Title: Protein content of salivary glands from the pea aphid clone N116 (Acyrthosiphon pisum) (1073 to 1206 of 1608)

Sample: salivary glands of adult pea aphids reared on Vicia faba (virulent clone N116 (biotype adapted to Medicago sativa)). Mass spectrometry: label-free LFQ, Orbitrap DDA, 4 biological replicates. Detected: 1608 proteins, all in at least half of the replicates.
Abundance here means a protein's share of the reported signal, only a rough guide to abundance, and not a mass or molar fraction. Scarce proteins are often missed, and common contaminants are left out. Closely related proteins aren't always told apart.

{"Rank": 1073, "Id": "ACPISUM_003976-T1", "Name": "sodium-coupled monocarboxylate transporter 2", "Share (ppm)": 110, "Found in": "3/4"}
{"Rank": 1074, "Id": "ACPISUM_023600-T1", "Name": "2-oxoisovalerate dehydrogenase subunit alpha, mitochondrial", "Share (ppm)": 110, "Found in": "4/4"}
{"Rank": 1075, "Id": "ACPISUM_017941-T1", "Name": "signal recognition particle 54 kDa protein", "Share (ppm)": 110, "Found in": "4/4"}
{"Rank": 1076, "Id": "ACPISUM_019272-T1", "Name": "putative fatty acyl-CoA reductase CG8306", "Share (ppm)": 110, "Found in": "4/4"}
{"Rank": 1077, "Id": "ACPISUM_002911-T1", "Name": "glutaredoxin-related protein 5, mitochondrial", "Share (ppm)": 110, "Found in": "3/4"}
{"Rank": 1078, "Id": "ACPISUM_020318-T1", "Name": "GMP reductase 1-like", "Share (ppm)": 110, "Found in": "4/4"}
{"Rank": 1079, "Id": "ACPISUM_008092-T1", "Name": "ubiquitin-like modifier-activating enzyme 5", "Share (ppm)": 110, "Found in": "4/4"}
{"Rank": 1080, "Id": "ACPISUM_005814-T1", "Name": "probable inactive protein kinase DDB_G0270444", "Share (ppm)": 110, "Found in": "4/4"}
{"Rank": 1081, "Id": "ACPISUM_019220-T1", "Name": "mitochondrial import inner membrane translocase subunit Tim13", "Share (ppm)": 110, "Found in": "4/4"}
{"Rank": 1082, "Id": "ACPISUM_014413-T1", "Name": "alpha-tubulin N-acetyltransferase 1-like", "Share (ppm)": 110, "Found in": "4/4"}
{"Rank": 1083, "Id": "ACPISUM_010156-T1", "Name": "protein CASC3", "Share (ppm)": 110, "Found in": "4/4"}
{"Rank": 1084, "Id": "ACPISUM_001958-T1", "Name": "nidogen-2 isoform X1", "Share (ppm)": 110, "Found in": "4/4"}
{"Rank": 1085, "Id": "ACPISUM_000105-T1", "Name": "myrosinase 1-like", "Share (ppm)": 110, "Found in": "4/4"}
{"Rank": 1086, "Id": "ACPISUM_009639-T1", "Name": "isovaleryl-CoA dehydrogenase, mitochondrial", "Share (ppm)": 110, "Found in": "4/4"}
{"Rank": 1087, "Id": "ACPISUM_023160-T1", "Name": "synaptosomal-associated protein 29", "Share (ppm)": 110, "Found in": "4/4"}
{"Rank": 1088, "Id": "ACPISUM_002087-T1", "Name": "signal peptidase complex subunit 1", "Share (ppm)": 110, "Found in": "4/4"}
{"Rank": 1089, "Id": "ACPISUM_012348-T1", "Name": "uncharacterized protein LOC100158692", "Share (ppm)": 110, "Found in": "4/4"}
{"Rank": 1090, "Id": "ACPISUM_003001-T1", "Name": "acetyl-coenzyme A synthetase", "Share (ppm)": 110, "Found in": "4/4"}
{"Rank": 1091, "Id": "ACPISUM_013462-T1", "Name": "leucine-rich PPR motif-containing protein, mitochondrial", "Share (ppm)": 110, "Found in": "4/4"}
{"Rank": 1092, "Id": "ACPISUM_003106-T1", "Name": "vacuolar protein sorting-associated protein VTA1 homolog", "Share (ppm)": 110, "Found in": "4/4"}
{"Rank": 1093, "Id": "ACPISUM_017281-T1", "Name": "adenine phosphoribosyltransferase-like", "Share (ppm)": 110, "Found in": "4/4"}
{"Rank": 1094, "Id": "ACPISUM_011842-T1", "Name": "paxillin-like isoform X3", "Share (ppm)": 110, "Found in": "4/4"}
{"Rank": 1095, "Id": "ACPISUM_016003-T1", "Name": "mitochondrial pyruvate carrier 2-like", "Share (ppm)": 110, "Found in": "4/4"}
{"Rank": 1096, "Id": "ACPISUM_007802-T1", "Name": "protein seele", "Share (ppm)": 110, "Found in": "3/4"}
{"Rank": 1097, "Id": "ACPISUM_019410-T1", "Name": "trifunctional purine biosynthetic protein adenosine-3", "Share (ppm)": 110, "Found in": "4/4"}
{"Rank": 1098, "Id": "ACPISUM_029753-T1", "Name": "nuclear migration protein nudC", "Share (ppm)": 110, "Found in": "4/4"}
{"Rank": 1099, "Id": "ACPISUM_002286-T1", "Name": "cysteine-rich with EGF-like domain protein 2", "Share (ppm)": 110, "Found in": "3/4"}
{"Rank": 1100, "Id": "ACPISUM_015567-T1", "Name": "protein kinase C", "Share (ppm)": 110, "Found in": "4/4"}
{"Rank": 1101, "Id": "ACPISUM_001705-T1", "Name": "fumarylacetoacetate hydrolase domain-containing protein 2", "Share (ppm)": 110, "Found in": "4/4"}
{"Rank": 1102, "Id": "ACPISUM_002622-T1", "Name": "ATP-dependent RNA helicase vasa-like", "Share (ppm)": 110, "Found in": "4/4"}
{"Rank": 1103, "Id": "ACPISUM_016686-T1", "Name": "uncharacterized protein LOC107884179", "Share (ppm)": 110, "Found in": "3/4"}
{"Rank": 1104, "Id": "ACPISUM_021485-T1", "Name": "fibroblast growth factor receptor 3-like", "Share (ppm)": 110, "Found in": "4/4"}
{"Rank": 1105, "Id": "ACPISUM_021629-T1", "Name": "WSC domain-containing protein 2-like", "Share (ppm)": 110, "Found in": "4/4"}
{"Rank": 1106, "Id": "ACPISUM_001867-T1", "Name": "nesprin-1-like isoform X1", "Share (ppm)": 110, "Found in": "4/4"}
{"Rank": 1107, "Id": "ACPISUM_017148-T1", "Name": "small nuclear ribonucleoprotein Sm D3", "Share (ppm)": 110, "Found in": "4/4"}
{"Rank": 1108, "Id": "ACPISUM_024366-T1", "Name": "AP-1 complex subunit mu-1", "Share (ppm)": 110, "Found in": "4/4"}
{"Rank": 1109, "Id": "ACPISUM_000261-T1", "Name": "src substrate protein p85", "Share (ppm)": 110, "Found in": "4/4"}
{"Rank": 1110, "Id": "ACPISUM_009817-T1", "Name": "probable aminopeptidase NPEPL1", "Share (ppm)": 110, "Found in": "4/4"}
{"Rank": 1111, "Id": "ACPISUM_007427-T1", "Name": "probable small nuclear ribonucleoprotein G", "Share (ppm)": 110, "Found in": "3/4"}
{"Rank": 1112, "Id": "ACPISUM_018879-T1", "Name": "ATP-binding cassette sub-family F member 1", "Share (ppm)": 110, "Found in": "4/4"}
{"Rank": 1113, "Id": "ACPISUM_008482-T1", "Name": "gamma-glutamylaminecyclotransferase-like isoform X1", "Share (ppm)": 110, "Found in": "3/4"}
{"Rank": 1114, "Id": "ACPISUM_001287-T1", "Name": "ubiquitin domain-containing protein UBFD1-like", "Share (ppm)": 110, "Found in": "4/4"}
{"Rank": 1115, "Id": "ACPISUM_012762-T1", "Name": "outer dense fiber protein 3 isoform X1", "Share (ppm)": 110, "Found in": "4/4"}
{"Rank": 1116, "Id": "ACPISUM_004525-T1", "Name": "NADH dehydrogenase [ubiquinone] 1 alpha subcomplex subunit 7", "Share (ppm)": 110, "Found in": "4/4"}
{"Rank": 1117, "Id": "ACPISUM_007737-T1", "Name": "aldo-keto reductase family 1 member B10-like", "Share (ppm)": 110, "Found in": "3/4"}
{"Rank": 1118, "Id": "ACPISUM_013808-T1", "Name": "uncharacterized protein LOC100302327", "Share (ppm)": 110, "Found in": "3/4"}
{"Rank": 1119, "Id": "ACPISUM_007837-T1", "Name": "actin-related protein 2", "Share (ppm)": 110, "Found in": "4/4"}
{"Rank": 1120, "Id": "ACPISUM_023248-T1", "Name": "short-chain specific acyl-CoA dehydrogenase, mitochondrial", "Share (ppm)": 100, "Found in": "4/4"}
{"Rank": 1121, "Id": "ACPISUM_020221-T1", "Name": "ADP-ribosylation factor GTPase-activating protein 2 isoform X1", "Share (ppm)": 100, "Found in": "4/4"}
{"Rank": 1122, "Id": "ACPISUM_002623-T1", "Name": "protein lin-7 homolog C", "Share (ppm)": 100, "Found in": "4/4"}
{"Rank": 1123, "Id": "ACPISUM_021678-T1", "Name": "DEAD-box helicase Dbp80", "Share (ppm)": 100, "Found in": "4/4"}
{"Rank": 1124, "Id": "ACPISUM_005275-T1", "Name": "ribose-5-phosphate isomerase", "Share (ppm)": 100, "Found in": "4/4"}
{"Rank": 1125, "Id": "ACPISUM_009019-T1", "Name": "signal recognition particle 19 kDa protein", "Share (ppm)": 100, "Found in": "4/4"}
{"Rank": 1126, "Id": "ACPISUM_000200-T1", "Name": "", "Share (ppm)": 100, "Found in": "3/4"}
{"Rank": 1127, "Id": "ACPISUM_004837-T1", "Name": "filamin-A isoform X1", "Share (ppm)": 100, "Found in": "4/4"}
{"Rank": 1128, "Id": "ACPISUM_010356-T1", "Name": "importin subunit beta-1 isoform X2", "Share (ppm)": 100, "Found in": "4/4"}
{"Rank": 1129, "Id": "ACPISUM_001827-T1", "Name": "aromatic-L-amino-acid decarboxylase", "Share (ppm)": 100, "Found in": "4/4"}
{"Rank": 1130, "Id": "ACPISUM_005817-T1", "Name": "uncharacterized protein LOC100572954", "Share (ppm)": 100, "Found in": "4/4"}
{"Rank": 1131, "Id": "ACPISUM_009365-T1", "Name": "protein arginine N-methyltransferase 1", "Share (ppm)": 100, "Found in": "4/4"}
{"Rank": 1132, "Id": "ACPISUM_003067-T1", "Name": "cytochrome b-c1 complex subunit 6, mitochondrial", "Share (ppm)": 100, "Found in": "3/4"}
{"Rank": 1133, "Id": "ACPISUM_022955-T1", "Name": "aminoacyl tRNA synthase complex-interacting multifunctional protein 1", "Share (ppm)": 100, "Found in": "4/4"}
{"Rank": 1134, "Id": "ACPISUM_010911-T1", "Name": "activator of 90 kDa heat shock protein ATPase homolog 1", "Share (ppm)": 100, "Found in": "3/4"}
{"Rank": 1135, "Id": "ACPISUM_012370-T1", "Name": "protein PFF0380w", "Share (ppm)": 100, "Found in": "4/4"}
{"Rank": 1136, "Id": "ACPISUM_015930-T1", "Name": "prostaglandin reductase 1-like", "Share (ppm)": 100, "Found in": "4/4"}
{"Rank": 1137, "Id": "ACPISUM_022176-T1", "Name": "uncharacterized protein LOC111036222", "Share (ppm)": 100, "Found in": "2/4"}
{"Rank": 1138, "Id": "ACPISUM_023462-T1", "Name": "coatomer subunit epsilon", "Share (ppm)": 100, "Found in": "3/4"}
{"Rank": 1139, "Id": "ACPISUM_022740-T1", "Name": "signal recognition particle subunit SRP68", "Share (ppm)": 100, "Found in": "4/4"}
{"Rank": 1140, "Id": "ACPISUM_010836-T1", "Name": "pentatricopeptide repeat-containing protein 2, mitochondrial-like", "Share (ppm)": 100, "Found in": "4/4"}
{"Rank": 1141, "Id": "ACPISUM_024660-T1", "Name": "uncharacterized protein LOC100166588 precursor", "Share (ppm)": 100, "Found in": "4/4"}
{"Rank": 1142, "Id": "ACPISUM_006500-T2", "Name": "kynurenine--oxoglutarate transaminase 3 isoform X2", "Share (ppm)": 100, "Found in": "4/4"}
{"Rank": 1143, "Id": "ACPISUM_022075-T1", "Name": "esterase E4-like", "Share (ppm)": 100, "Found in": "3/4"}
{"Rank": 1144, "Id": "ACPISUM_009969-T1", "Name": "extended synaptotagmin-2", "Share (ppm)": 100, "Found in": "4/4"}
{"Rank": 1145, "Id": "ACPISUM_009791-T1", "Name": "MICOS complex subunit Mic27", "Share (ppm)": 100, "Found in": "4/4"}
{"Rank": 1146, "Id": "ACPISUM_010347-T1", "Name": "ribosomal protein LP1", "Share (ppm)": 100, "Found in": "4/4"}
{"Rank": 1147, "Id": "ACPISUM_007072-T1", "Name": "ataxin-2 homolog isoform X1", "Share (ppm)": 100, "Found in": "4/4"}
{"Rank": 1148, "Id": "ACPISUM_018603-T1", "Name": "importin-4-like", "Share (ppm)": 100, "Found in": "4/4"}
{"Rank": 1149, "Id": "ACPISUM_005857-T1", "Name": "vacuolar protein sorting-associated protein 35", "Share (ppm)": 100, "Found in": "4/4"}
{"Rank": 1150, "Id": "ACPISUM_016932-T1", "Name": "ubiquitin carboxyl-terminal hydrolase 10 isoform X2", "Share (ppm)": 100, "Found in": "4/4"}
{"Rank": 1151, "Id": "ACPISUM_019624-T1", "Name": "laminin subunit beta-1", "Share (ppm)": 100, "Found in": "4/4"}
{"Rank": 1152, "Id": "ACPISUM_008354-T1", "Name": "gamma-soluble NSF attachment protein", "Share (ppm)": 100, "Found in": "4/4"}
{"Rank": 1153, "Id": "ACPISUM_003587-T1", "Name": "proline dehydrogenase 1, mitochondrial isoform X1", "Share (ppm)": 100, "Found in": "4/4"}
{"Rank": 1154, "Id": "ACPISUM_004775-T1", "Name": "calcium/calmodulin-dependent protein kinase type 1 isoform X1", "Share (ppm)": 100, "Found in": "4/4"}
{"Rank": 1155, "Id": "ACPISUM_011525-T1", "Name": "cysteine desulfurase, mitochondrial", "Share (ppm)": 99, "Found in": "4/4"}
{"Rank": 1156, "Id": "ACPISUM_007596-T1", "Name": "vacuolar protein sorting-associated protein 26B-like", "Share (ppm)": 99, "Found in": "3/4"}
{"Rank": 1157, "Id": "ACPISUM_006854-T1", "Name": "methylthioribose-1-phosphate isomerase", "Share (ppm)": 99, "Found in": "4/4"}
{"Rank": 1158, "Id": "ACPISUM_018888-T2", "Name": "prostatic acid phosphatase-like isoform X1", "Share (ppm)": 99, "Found in": "4/4"}
{"Rank": 1159, "Id": "ACPISUM_017952-T1", "Name": "C-terminal-binding protein isoform X2", "Share (ppm)": 99, "Found in": "3/4"}
{"Rank": 1160, "Id": "ACPISUM_006852-T2", "Name": "tropomodulin isoform X1", "Share (ppm)": 99, "Found in": "4/4"}
{"Rank": 1161, "Id": "ACPISUM_001153-T1", "Name": "apoptosis-inducing factor 1, mitochondrial", "Share (ppm)": 99, "Found in": "4/4"}
{"Rank": 1162, "Id": "ACPISUM_001824-T1", "Name": "cytosolic purine 5-nucleotidase isoform X3", "Share (ppm)": 99, "Found in": "4/4"}
{"Rank": 1163, "Id": "ACPISUM_018214-T1", "Name": "zinc finger RNA-binding protein isoform X2", "Share (ppm)": 98, "Found in": "4/4"}
{"Rank": 1164, "Id": "ACPISUM_022803-T1", "Name": "neutral and basic amino acid transport protein rBAT", "Share (ppm)": 98, "Found in": "4/4"}
{"Rank": 1165, "Id": "ACPISUM_020442-T1", "Name": "CDK5 regulatory subunit-associated protein 3", "Share (ppm)": 98, "Found in": "4/4"}
{"Rank": 1166, "Id": "ACPISUM_012140-T1", "Name": "actin-binding LIM protein 3 isoform X1", "Share (ppm)": 98, "Found in": "4/4"}
{"Rank": 1167, "Id": "ACPISUM_004891-T1", "Name": "ran-binding protein 3", "Share (ppm)": 97, "Found in": "4/4"}
{"Rank": 1168, "Id": "ACPISUM_017109-T2", "Name": "aquaporin AQPAe.a isoform X5", "Share (ppm)": 97, "Found in": "3/4"}
{"Rank": 1169, "Id": "ACPISUM_007990-T2", "Name": "putative oxidoreductase GLYR1 homolog", "Share (ppm)": 97, "Found in": "4/4"}
{"Rank": 1170, "Id": "ACPISUM_011083-T1", "Name": "elongation factor Ts, mitochondrial", "Share (ppm)": 97, "Found in": "3/4"}
{"Rank": 1171, "Id": "ACPISUM_018104-T1", "Name": "laminin subunit gamma-1 isoform X2", "Share (ppm)": 96, "Found in": "4/4"}
{"Rank": 1172, "Id": "ACPISUM_008469-T1", "Name": "zinc finger protein ZPR1", "Share (ppm)": 96, "Found in": "4/4"}
{"Rank": 1173, "Id": "ACPISUM_024115-T1", "Name": "RNA-binding protein 14", "Share (ppm)": 96, "Found in": "3/4"}
{"Rank": 1174, "Id": "ACPISUM_018064-T1", "Name": "natterin-3-like isoform X2", "Share (ppm)": 96, "Found in": "4/4"}
{"Rank": 1175, "Id": "ACPISUM_003707-T1", "Name": "sorbitol dehydrogenase-like", "Share (ppm)": 95, "Found in": "4/4"}
{"Rank": 1176, "Id": "ACPISUM_007225-T1", "Name": "CDP-diacylglycerol--glycerol-3-phosphate 3-phosphatidyltransferase, mitochondrial", "Share (ppm)": 95, "Found in": "4/4"}
{"Rank": 1177, "Id": "ACPISUM_024772-T1", "Name": "leukocyte elastase inhibitor-like", "Share (ppm)": 95, "Found in": "4/4"}
{"Rank": 1178, "Id": "ACPISUM_016808-T1", "Name": "splicing factor U2AF 50 kDa subunit-like", "Share (ppm)": 95, "Found in": "4/4"}
{"Rank": 1179, "Id": "ACPISUM_014753-T1", "Name": "", "Share (ppm)": 95, "Found in": "3/4"}
{"Rank": 1180, "Id": "ACPISUM_023321-T1", "Name": "papain inhibitor-like", "Share (ppm)": 95, "Found in": "4/4"}
{"Rank": 1181, "Id": "ACPISUM_012606-T1", "Name": "ankyrin repeat domain-containing protein 13D isoform X2", "Share (ppm)": 95, "Found in": "4/4"}
{"Rank": 1182, "Id": "ACPISUM_005462-T1", "Name": "gamma-glutamylcyclotransferase-like isoform X1", "Share (ppm)": 94, "Found in": "3/4"}
{"Rank": 1183, "Id": "ACPISUM_003591-T1", "Name": "neurogenic locus notch homolog protein 1 isoform X1", "Share (ppm)": 94, "Found in": "4/4"}
{"Rank": 1184, "Id": "ACPISUM_010711-T1", "Name": "uncharacterized protein LOC100166777", "Share (ppm)": 94, "Found in": "3/4"}
{"Rank": 1185, "Id": "ACPISUM_003918-T1", "Name": "RNA-binding protein 1-like isoform X2", "Share (ppm)": 94, "Found in": "3/4"}
{"Rank": 1186, "Id": "ACPISUM_024493-T1", "Name": "synapsin", "Share (ppm)": 94, "Found in": "3/4"}
{"Rank": 1187, "Id": "ACPISUM_010610-T1", "Name": "MICOS complex subunit Mic60 isoform X1", "Share (ppm)": 94, "Found in": "4/4"}
{"Rank": 1188, "Id": "ACPISUM_019120-T1", "Name": "E3 UFM1-protein ligase 1 homolog", "Share (ppm)": 94, "Found in": "4/4"}
{"Rank": 1189, "Id": "ACPISUM_000917-T1", "Name": "putative ATP-dependent RNA helicase DDX17", "Share (ppm)": 94, "Found in": "4/4"}
{"Rank": 1190, "Id": "ACPISUM_022232-T1", "Name": "ribose-phosphate pyrophosphokinase 1 isoform X1", "Share (ppm)": 94, "Found in": "2/4"}
{"Rank": 1191, "Id": "ACPISUM_024545-T1", "Name": "very-long-chain 3-oxoacyl-CoA reductase", "Share (ppm)": 94, "Found in": "3/4"}
{"Rank": 1192, "Id": "ACPISUM_012642-T1", "Name": "26S proteasome non-ATPase regulatory subunit 5", "Share (ppm)": 93, "Found in": "4/4"}
{"Rank": 1193, "Id": "ACPISUM_019428-T1", "Name": "glutamine--fructose-6-phosphate aminotransferase [isomerizing] 2-like isoform X2", "Share (ppm)": 93, "Found in": "4/4"}
{"Rank": 1194, "Id": "ACPISUM_016584-T1", "Name": "U6 snRNA-associated Sm-like protein LSm5", "Share (ppm)": 93, "Found in": "3/4"}
{"Rank": 1195, "Id": "ACPISUM_004331-T1", "Name": "prostatic spermine-binding protein", "Share (ppm)": 93, "Found in": "4/4"}
{"Rank": 1196, "Id": "ACPISUM_011382-T1", "Name": "probable 60S ribosomal protein L37-A", "Share (ppm)": 93, "Found in": "2/4"}
{"Rank": 1197, "Id": "ACPISUM_017169-T1", "Name": "ras-like protein 3", "Share (ppm)": 92, "Found in": "4/4"}
{"Rank": 1198, "Id": "ACPISUM_020526-T1", "Name": "twinfilin", "Share (ppm)": 91, "Found in": "4/4"}
{"Rank": 1199, "Id": "ACPISUM_008087-T1", "Name": "septin-7 isoform X1", "Share (ppm)": 90, "Found in": "4/4"}
{"Rank": 1200, "Id": "ACPISUM_007506-T1", "Name": "general vesicular transport factor p115", "Share (ppm)": 90, "Found in": "4/4"}
{"Rank": 1201, "Id": "ACPISUM_008361-T1", "Name": "cubilin", "Share (ppm)": 89, "Found in": "4/4"}
{"Rank": 1202, "Id": "ACPISUM_007576-T1", "Name": "calcium-binding mitochondrial carrier protein Aralar1 isoform X3", "Share (ppm)": 89, "Found in": "4/4"}
{"Rank": 1203, "Id": "ACPISUM_022671-T1", "Name": "vinculin isoform X1", "Share (ppm)": 89, "Found in": "3/4"}
{"Rank": 1204, "Id": "ACPISUM_023358-T1", "Name": "signal recognition particle subunit SRP72", "Share (ppm)": 89, "Found in": "4/4"}
{"Rank": 1205, "Id": "ACPISUM_010504-T1", "Name": "low molecular weight phosphotyrosine protein phosphatase-like", "Share (ppm)": 89, "Found in": "3/4"}
{"Rank": 1206, "Id": "ACPISUM_002711-T1", "Name": "cytochrome P450 4g15", "Share (ppm)": 89, "Found in": "3/4"}